## Protein abundance in human HUVEC-CS endothelial cells under normoxia (1 to 296 of 5930)

HUVEC-CS is a continuous human umbilical vein endothelial cell line. These cells were grown for 24 hours at normal oxygen with vehicle only, in medium containing heavy-isotope lysine and arginine so that newly made proteins carry a label. The abundance used here sums labelled (new) and unlabelled (pre-existing) forms, so it reflects total protein rather than synthesis alone.

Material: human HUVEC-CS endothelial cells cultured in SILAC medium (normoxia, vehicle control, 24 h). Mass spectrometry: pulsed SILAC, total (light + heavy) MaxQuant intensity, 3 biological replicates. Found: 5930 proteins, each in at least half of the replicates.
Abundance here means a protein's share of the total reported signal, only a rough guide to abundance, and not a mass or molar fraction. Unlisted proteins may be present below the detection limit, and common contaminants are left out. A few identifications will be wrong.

• Actin, cytoplasmic 2 (ACTG1)	2.6%
• Alpha-enolase (ENO1)	2%
• Glyceraldehyde-3-phosphate dehydrogenase (GAPDH)	1.9%
• Myosin-9 (MYH9)	1.9%
• Neuroblast differentiation-associated protein AHNAK (AHNAK)	1.7%
• Tubulin alpha-1B chain (TUBA1B)	1.5%
• Tubulin beta-4B chain (TUBB4B)	1.4%
• Pyruvate kinase PKM (PKM)	1.3%
• Vimentin (VIM)	1.3%
• Heat shock protein HSP 90-beta (HSP90AB1)	1.3%
• Keratin, type II cytoskeletal 8 (KRT8)	1.2%
• Elongation factor 1-alpha 1 (EEF1A1/EEF1A1P5)	1.1%
• Heat shock cognate 71 kDa protein (HSPA8)	1.1%
• Peptidyl-prolyl cis-trans isomerase A (PPIA)	0.88%
• Filamin A (FLNA)	0.87%
• Profilin-1 (PFN1)	0.84%
• Keratin, type I cytoskeletal 18 (KRT18)	0.8%
• Cofilin-1 (CFL1)	0.77%
• Peroxiredoxin-1 (PRDX1)	0.73%
• Histone H2A type 2-C (H2AC20/H2AC18/H2AC14/…)	0.72%
• Annexin A2 (ANXA2/ANXA2P2)	0.71%
• 60 kDa heat shock protein, mitochondrial (HSPD1)	0.65%
• Filamin-B (FLNB)	0.62%
• Plectin (PLEC)	0.61%
• Elongation factor 2 (EEF2)	0.58%
• L-lactate dehydrogenase A chain (LDHA)	0.55%
• Endoplasmic reticulum chaperone BiP (HSPA5)	0.5%
• Phosphoglycerate kinase 1 (PGK1)	0.5%
• Histone H2B type F-S (H2BC12L/H2BC13/H2BC14/…)	0.49%
• Nucleolin (NCL)	0.48%
• Triosephosphate isomerase (TPI1)	0.47%
• Fructose-bisphosphate aldolase A (ALDOA)	0.46%
• Alpha-actinin-1 (ACTN1)	0.45%
• Calmodulin (CALM1)	0.45%
• Protein-glutamine gamma-glutamyltransferase 2 (TGM2)	0.42%
• Galectin-1 (LGALS1)	0.41%
• 14-3-3 protein epsilon (YWHAE)	0.4%
• Ubiquitin-like modifier-activating enzyme 1 (UBA1)	0.4%
• Heterogeneous nuclear ribonucleoproteins A2/B1 (HNRNPA2B1)	0.39%
• Heat shock protein HSP 90-alpha (HSP90AA1)	0.38%
• Transitional endoplasmic reticulum ATPase (VCP)	0.37%
• Clathrin heavy chain 1 (CLTC)	0.36%
• Histone H4 (H4C1)	0.34%
• Tropomyosin alpha-1 chain (TPM1)	0.34%
• Transgelin-2 (TAGLN2)	0.33%
• Tubulin beta chain (TUBB)	0.32%
• Tropomyosin alpha-3 chain (TPM3)	0.32%
• ATP synthase F(1) complex subunit beta, mitochondrial (ATP5F1B)	0.31%
• Heterogeneous nuclear ribonucleoprotein A1 (HNRNPA1/HNRNPA1L2)	0.31%
• Heterogeneous nuclear ribonucleoprotein K (HNRNPK)	0.31%
• Fatty acid synthase (FASN)	0.31%
• Nucleoside diphosphate kinase B (NME2)	0.3%
• Heat shock 70 kDa protein 1B (HSPA1B/HSPA1A)	0.3%
• Small ribosomal subunit protein uS2 (RPSA)	0.29%
• Protein-arginine deiminase type-2 (PADI2)	0.28%
• Talin-1 (TLN1)	0.28%
• Elongation factor 1-delta (EEF1D)	0.27%
• Eukaryotic translation initiation factor 5A-1 (EIF5A/EIF5AL1)	0.27%
• T-complex protein 1 subunit beta (CCT2)	0.27%
• Heterogeneous nuclear ribonucleoprotein U (HNRNPU)	0.26%
• Myosin light polypeptide 6 (MYL6)	0.26%
• Elongation factor 1-gamma (EEF1G)	0.25%
• Eukaryotic initiation factor 4A-I (EIF4A1)	0.25%
• Large ribosomal subunit protein P2 (RPLP2)	0.25%
• Protein disulfide-isomerase (P4HB)	0.25%
• ATP synthase F(1) complex subunit alpha, mitochondrial (ATP5F1A)	0.25%
• Large ribosomal subunit protein uL4 (RPL4)	0.24%
• Prelamin-A/C (LMNA)	0.24%
• T-complex protein 1 subunit gamma (CCT3)	0.23%
• Keratin, type II cytoskeletal 7 (KRT7)	0.23%
• 14-3-3 protein zeta/delta (YWHAZ)	0.23%
• Polyadenylate-binding protein 1 (PABPC1)	0.23%
• Nucleophosmin (NPM1)	0.22%
• Thymosin beta-10 (TMSB10)	0.22%
• T-complex protein 1 subunit theta (CCT8)	0.22%
• Protein disulfide-isomerase A3 (PDIA3)	0.21%
• Heterogeneous nuclear ribonucleoprotein H (HNRNPH1)	0.21%
• Heterogeneous nuclear ribonucleoprotein Q (SYNCRIP)	0.21%
• T-complex protein 1 subunit epsilon (CCT5)	0.21%
• Alpha-actinin-4 (ACTN4)	0.21%
• Aldo-keto reductase family 1 member B1 (AKR1B1)	0.2%
• T-complex protein 1 subunit zeta (CCT6A)	0.2%
• Small ribosomal subunit protein RACK1 (RACK1)	0.2%
• Chloride intracellular channel protein 1 (CLIC1)	0.2%
• 14-3-3 protein sigma (SFN)	0.2%
• T-complex protein 1 subunit alpha (TCP1)	0.2%
• Annexin A1 (ANXA1)	0.19%
• Stress-70 protein, mitochondrial (HSPA9)	0.19%
• Small ribosomal subunit protein uS3 (RPS3)	0.18%
• Annexin A5 (ANXA5)	0.18%
• Adenylyl cyclase-associated protein 1 (CAP1)	0.18%
• GTP-binding nuclear protein Ran (RAN)	0.18%
• T-complex protein 1 subunit eta (CCT7)	0.18%
• Endoplasmin (HSP90B1)	0.18%
• Stress-induced-phosphoprotein 1 (STIP1)	0.18%
• Amino acid transporter heavy chain SLC3A2 (SLC3A2)	0.18%
• X-ray repair cross-complementing protein 6 (XRCC6)	0.18%
• X-ray repair cross-complementing protein 5 (XRCC5)	0.18%
• Spectrin alpha chain, non-erythrocytic 1 (SPTAN1)	0.18%
• Small ribosomal subunit protein eS8 (RPS8)	0.18%
• Transketolase (TKT)	0.18%
• Large ribosomal subunit protein P1 (RPLP1)	0.17%
• Cytoplasmic dynein 1 heavy chain 1 (DYNC1H1)	0.17%
• T-complex protein 1 subunit delta (CCT4)	0.17%
• Fatty acid-binding protein 5 (FABP5)	0.17%
• Spectrin beta chain, non-erythrocytic 1 (SPTBN1)	0.17%
• Heterogeneous nuclear ribonucleoprotein A3 (HNRNPA3)	0.17%
• Small ribosomal subunit protein eS1 (RPS3A)	0.17%
• Adenosylhomocysteinase (AHCY)	0.17%
• Malate dehydrogenase, mitochondrial (MDH2)	0.16%
• Threonine--tRNA ligase 1, cytoplasmic (TARS1)	0.16%
• CTP synthase 1 (CTPS1)	0.16%
• Y-box-binding protein 1 (YBX1)	0.16%
• Moesin (MSN)	0.16%
• Superoxide dismutase [Cu-Zn] (SOD1)	0.16%
• Phosphoglycerate mutase 1 (PGAM1)	0.15%
• L-lactate dehydrogenase B chain (LDHB)	0.15%
• Glucose-6-phosphate isomerase (GPI)	0.15%
• Polypyrimidine tract-binding protein 1 (PTBP1)	0.15%
• Small ribosomal subunit protein eS7 (RPS7)	0.15%
• Large ribosomal subunit protein uL30 (RPL7)	0.15%
• Vinculin (VCL)	0.15%
• Small ribosomal subunit protein eS12 (RPS12)	0.14%
• Large ribosomal subunit protein uL11 (RPL12)	0.14%
• Heterogeneous nuclear ribonucleoproteins C1/C2 (HNRNPC)	0.14%
• Large ribosomal subunit protein eL8 (RPL7A)	0.14%
• Glutathione S-transferase P (GSTP1)	0.14%
• Elongation factor 1-beta (EEF1B2)	0.14%
• Protein disulfide-isomerase A4 (PDIA4)	0.14%
• EH domain-containing protein 1 (EHD1)	0.14%
• ATP-dependent RNA helicase A (DHX9)	0.14%
• Calreticulin (CALR)	0.13%
• Proliferation-associated protein 2G4 (PA2G4)	0.13%
• Nucleosome assembly protein 1-like 1 (NAP1L1)	0.13%
• Rho GDP-dissociation inhibitor 1 (ARHGDIA)	0.13%
• Thymosin beta-4 (TMSB4X)	0.13%
• Histone H1.4 (H1-4)	0.13%
• Large ribosomal subunit protein uL10 (RPLP0/RPLP0P6)	0.13%
• Large ribosomal subunit protein uL1 (RPL10A)	0.13%
• Tubulin beta-8 chain (TUBB8)	0.13%
• Transcription intermediary factor 1-beta (TRIM28)	0.13%
• Prostaglandin E synthase 3 (PTGES3)	0.12%
• Parkinson disease protein 7 (PARK7)	0.12%
• Tropomyosin alpha-4 chain (TPM4)	0.12%
• Ras GTPase-activating-like protein IQGAP1 (IQGAP1)	0.12%
• Importin subunit beta-1 (KPNB1)	0.12%
• Tubulin beta-2B chain (TUBB2B)	0.12%
• F-actin-capping protein subunit alpha-1 (CAPZA1)	0.12%
• Myosin regulatory light chain 12A (MYL12A/MYL12B)	0.12%
• Small ribosomal subunit protein uS7 (RPS5)	0.12%
• Bifunctional glutamate/proline--tRNA ligase (EPRS1)	0.12%
• Microtubule-associated protein RP/EB family member 1 (MAPRE1)	0.12%
• Splicing factor, proline- and glutamine-rich (SFPQ)	0.12%
• Heterogeneous nuclear ribonucleoprotein D0 (HNRNPD)	0.11%
• Exportin-2 (CSE1L)	0.11%
• Small ribosomal subunit protein uS15 (RPS13)	0.11%
• Tubulin beta-3 chain (TUBB3)	0.11%
• WD repeat-containing protein 1 (WDR1)	0.11%
• Integrin beta-1 (ITGB1)	0.11%
• Calpain-2 catalytic subunit (CAPN2)	0.11%
• Large ribosomal subunit protein eL6 (RPL6)	0.11%
• High mobility group protein B1 (HMGB1/HMGB1P1)	0.11%
• Leucine-rich PPR motif-containing protein, mitochondrial (LRPPRC)	0.11%
• Proliferating cell nuclear antigen (PCNA)	0.11%
• DNA-dependent protein kinase catalytic subunit (PRKDC)	0.11%
• Poly [ADP-ribose] polymerase 1 (PARP1)	0.11%
• Heat shock 70 kDa protein 4 (HSPA4)	0.11%
• Peroxiredoxin-6 (PRDX6)	0.11%
• Staphylococcal nuclease domain-containing protein 1 (SND1)	0.11%
• Large ribosomal subunit protein eL27 (RPL27)	0.11%
• 14-3-3 protein beta/alpha (YWHAB)	0.11%
• Small ribosomal subunit protein eS19 (RPS19)	0.11%
• Bifunctional purine biosynthesis protein ATIC (ATIC)	0.1%
• Heterogeneous nuclear ribonucleoprotein L (HNRNPL)	0.1%
• Heat shock protein 105 kDa (HSPH1)	0.1%
• Histone-binding protein RBBP4 (RBBP4)	0.1%
• Small ribosomal subunit protein uS13 (RPS18)	0.1%
• Actin-related protein 3 (ACTR3)	0.1%
• Small ribosomal subunit protein uS5 (RPS2)	0.1%
• Phosphatidylethanolamine-binding protein 1 (PEBP1)	0.1%
• Eukaryotic translation initiation factor 4 gamma 1 (EIF4G1)	0.1%
• Small ribosomal subunit protein uS11 (RPS14)	0.1%
• Poly(rC)-binding protein 2 (PCBP2)	0.1%
• Large ribosomal subunit protein eL18 (RPL18)	0.099%
• 10 kDa heat shock protein, mitochondrial (HSPE1)	0.099%
• Elongation factor Tu, mitochondrial (TUFM)	0.099%
• Large ribosomal subunit protein eL22 (RPL22)	0.098%
• Succinate dehydrogenase [ubiquinone] flavoprotein subunit, mitochondrial (SDHA)	0.098%
• Calcyclin-binding protein (CACYBP)	0.096%
• Tyrosine--tRNA ligase, cytoplasmic (YARS1)	0.096%
• Alanine--tRNA ligase, cytoplasmic (AARS1)	0.096%
• Serine/threonine-protein phosphatase 2A 65 kDa regulatory subunit A alpha isoform (PPP2R1A)	0.095%
• Large ribosomal subunit protein uL18 (RPL5)	0.095%
• ATP-citrate synthase (ACLY)	0.094%
• Unconventional myosin-Ic (MYO1C)	0.094%
• C-1-tetrahydrofolate synthase, cytoplasmic (MTHFD1)	0.093%
• Glutaminase kidney isoform, mitochondrial (GLS)	0.093%
• Small ribosomal subunit protein eS4, X isoform (RPS4X)	0.092%
• Rab GDP dissociation inhibitor beta (GDI2)	0.092%
• Poly(rC)-binding protein 1 (PCBP1)	0.092%
• Far upstream element-binding protein 1 (FUBP1)	0.091%
• Protein S100-A11 (S100A11)	0.091%
• Small ribosomal subunit protein eS25 (RPS25)	0.091%
• RNA-binding protein 3 (RBM3)	0.09%
• RNA cytosine C(5)-methyltransferase NSUN2 (NSUN2)	0.09%
• Non-selective voltage-gated ion channel VDAC1 (VDAC1)	0.09%
• Probable ATP-dependent RNA helicase DDX17 (DDX17)	0.09%
• Protein disulfide-isomerase A6 (PDIA6)	0.089%
• Large ribosomal subunit protein uL22 (RPL17)	0.089%
• Small ribosomal subunit protein eS6 (RPS6)	0.088%
• Lamina-associated polypeptide 2, isoform alpha (TMPO)	0.088%
• Capping protein (Actin filament) muscle Z-line, beta, isoform CRA_a (CAPZB)	0.088%
• Nucleolar RNA helicase 2 (DDX21)	0.087%
• Caprin-1 (CAPRIN1)	0.087%
• Aspartate aminotransferase, mitochondrial (GOT2)	0.087%
• SERPINE1 mRNA-binding protein 1 (SERBP1)	0.087%
• Heterogeneous nuclear ribonucleoprotein M (HNRNPM)	0.087%
• Eukaryotic translation initiation factor 6 (EIF6)	0.087%
• Importin subunit alpha-1 (KPNA2)	0.086%
• Activated RNA polymerase II transcriptional coactivator p15 (SUB1)	0.086%
• Spliceosome RNA helicase DDX39B (DDX39B)	0.085%
• Ezrin (EZR)	0.085%
• Zyxin (ZYX)	0.084%
• Leucine-rich repeat-containing protein 59 (LRRC59)	0.084%
• Small ribosomal subunit protein uS9 (RPS16)	0.084%
• ATP-dependent RNA helicase DDX3X (DDX3X/DDX3Y)	0.084%
• Matrin-3 (MATR3)	0.083%
• Histone H1.5 (H1-5)	0.082%
• Sodium/potassium-transporting ATPase subunit alpha-1 (ATP1A1)	0.082%
• Serine/arginine-rich splicing factor 3 (SRSF3)	0.082%
• Large ribosomal subunit protein eL14 (RPL14)	0.081%
• Probable ATP-dependent RNA helicase DDX5 (DDX5)	0.08%
• Ran-specific GTPase-activating protein (RANBP1)	0.079%
• Microtubule-associated protein 4 (MAP4)	0.079%
• Heterogeneous nuclear ribonucleoprotein R (HNRNPR)	0.078%
• Large ribosomal subunit protein uL23 (RPL23A)	0.078%
• Large ribosomal subunit protein eL30 (RPL30)	0.078%
• Nascent polypeptide-associated complex subunit alpha, muscle-specific form (NACA)	0.078%
• Fascin (FSCN1)	0.077%
• Valine--tRNA ligase (VARS1)	0.077%
• Serine/threonine-protein phosphatase PP1-alpha catalytic subunit (PPP1CA)	0.077%
• Large ribosomal subunit protein uL15 (RPL27A)	0.077%
• Destrin (DSTN)	0.077%
• U5 small nuclear ribonucleoprotein 200 kDa helicase (SNRNP200)	0.076%
• Malate dehydrogenase, cytoplasmic (MDH1)	0.076%
• ADP/ATP translocase 2 (SLC25A5)	0.076%
• Large ribosomal subunit protein uL14 (RPL23)	0.076%
• Proteasome subunit alpha type-5 (PSMA5)	0.075%
• Trifunctional purine biosynthetic protein adenosine-3 (GART)	0.075%
• Small ribosomal subunit protein uS4 (RPS9)	0.075%
• CD44 antigen (CD44)	0.075%
• Plastin-3 (PLS3)	0.074%
• Dihydropyrimidinase-related protein 3 (DPYSL3)	0.074%
• 6-phosphogluconate dehydrogenase, decarboxylating (PGD)	0.074%
• 116 kDa U5 small nuclear ribonucleoprotein component (EFTUD2)	0.073%
• Calponin-2 (CNN2)	0.073%
• Perilipin-3 (PLIN3)	0.073%
• Large ribosomal subunit protein eL13 (RPL13)	0.073%
• Heterogeneous nuclear ribonucleoprotein A/B (HNRNPAB)	0.073%
• Large ribosomal subunit protein uL3 (RPL3)	0.073%
• Cysteine and glycine-rich protein 1 (CSRP1)	0.072%
• Translationally-controlled tumor protein (TPT1)	0.071%
• Kinectin (KTN1)	0.071%
• Small ribosomal subunit protein uS10 (RPS20)	0.071%
• Non-POU domain-containing octamer-binding protein (NONO)	0.071%
• Thioredoxin (TXN)	0.071%
• A-kinase anchor protein 12 (AKAP12)	0.071%
• ATP-dependent 6-phosphofructokinase, platelet type (PFKP)	0.071%
• Neutral alpha-glucosidase AB (GANAB)	0.071%
• Brain acid soluble protein 1 (BASP1)	0.071%
• Eukaryotic translation initiation factor 2 subunit 1 (EIF2S1)	0.07%
• Programmed cell death 6-interacting protein (PDCD6IP)	0.07%
• DnaJ homolog subfamily A member 1 (DNAJA1)	0.07%
• Septin-2 (SEPTIN2)	0.07%
• Histone H3.3 (H3-3A)	0.07%
• Sulfide:quinone oxidoreductase, mitochondrial (SQOR)	0.07%
• 3-hydroxyacyl-CoA dehydrogenase type-2 (HSD17B10)	0.07%
• Interleukin enhancer-binding factor 3 (ILF3)	0.07%
• Bifunctional phosphoribosylaminoimidazole carboxylase/phosphoribosylaminoimidazole succinocarboxamide synthetase (PAICS)	0.069%
• UDP-N-acetylhexosamine pyrophosphorylase (UAP1)	0.069%
• Peroxiredoxin-5, mitochondrial (PRDX5)	0.069%
• Glycogen phosphorylase, brain form (PYGB)	0.069%
• Myotrophin (MTPN)	0.068%
• Extended synaptotagmin-1 (ESYT1)	0.068%
• Ran GTPase-activating protein 1 (RANGAP1)	0.068%
• NSFL1 cofactor p47 (NSFL1C)	0.068%
• Ubiquitin-ribosomal protein eS31 fusion protein (RPS27A/UBA52)	0.067%
• D-3-phosphoglycerate dehydrogenase (PHGDH)	0.067%
• Calumenin (CALU)	0.067%
• Eukaryotic initiation factor 4A-III (EIF4A3)	0.067%
• RNA-binding motif protein, X chromosome (RBMX)	0.067%
• 26S protease regulatory subunit 6A (PSMC3)	0.067%
• Inosine-5'-monophosphate dehydrogenase 2 (IMPDH2)	0.067%
• Coactosin-like protein (COTL1)	0.067%
• Transferrin receptor protein 1 (TFRC)	0.067%
• Hepatoma-derived growth factor (HDGF)	0.067%

Cytoskeletal proteins (actin, tubulins, vimentin, non-muscle myosin MYH9, filamins), glycolytic enzymes (ENO1, GAPDH, PKM, PGK1, LDHA, TPI1, ALDOA) and chaperones such as HSP90, HSPA8 and BiP dominate the list, as expected for a proliferating cultured line. The simple-epithelial keratins KRT8 and KRT18 are also prominent, outranking classic endothelial markers such as PECAM1 or VWF. This is unusual for endothelium, so this line may not closely resemble primary endothelial cells.